# PC O-40:0

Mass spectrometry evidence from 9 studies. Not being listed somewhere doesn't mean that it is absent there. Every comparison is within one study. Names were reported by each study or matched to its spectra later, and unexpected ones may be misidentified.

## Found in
• liver (Mus musculus) | 2 studies
• HEK293 cells (Homo sapiens) | 1 study
• blood serum (Homo sapiens) | 1 study
• esophagus (Homo sapiens) | 1 study
• MIA PaCa-2 cells (Homo sapiens) | 1 study
• blood (Homo sapiens) | 1 study
• small intestine (Mus musculus) | 1 study
• blood serum (Mus musculus) | 1 study
• blood plasma (Mus musculus) | 1 study
• cerebral cortex (Mus musculus) | 1 study